## KIAA1429, Vir like m6A methyltransferase associated in Gallus gallus

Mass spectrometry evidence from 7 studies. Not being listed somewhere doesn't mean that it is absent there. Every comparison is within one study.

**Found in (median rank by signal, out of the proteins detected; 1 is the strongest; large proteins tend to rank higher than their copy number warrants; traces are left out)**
- bursa of Fabricius (Gallus gallus with Reticuloendotheliosis virus)	no. 950 of 5600 (1 study)
- DT40 cells	no. 1300 of 5100 (2 studies, 1100 to 1600)
- chondrogenic micromass culture	no. 2500 of 5900 (1 study)
- midbrain	no. 2800 of 5800 (1 study)

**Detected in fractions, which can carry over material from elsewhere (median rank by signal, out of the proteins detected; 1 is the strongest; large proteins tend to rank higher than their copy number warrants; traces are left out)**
- DT40 cells, chromatin	no. 1100 of 4200 (1 study)

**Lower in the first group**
- chondrogenic micromass cultures from chicken embryonic limb bud chondroprogenitor cells; day 15 vs day 1 of chondrogenic culture: 1.7x (n=3)

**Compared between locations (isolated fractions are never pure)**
- Gallus gallus embryo cells; migrasomes (collagen) vs cell body: 1.4x lower (n=3)
- Gallus gallus embryo cells; migrasomes (trypsin) vs cell body: 1.4x lower (n=2)

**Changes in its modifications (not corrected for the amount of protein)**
- S173 phosphorylation (A0A1D5PLG6): chicken embryos (blastoderm); 4 h incubation at 37.8 °C vs diapause: 1.8x higher (n=3)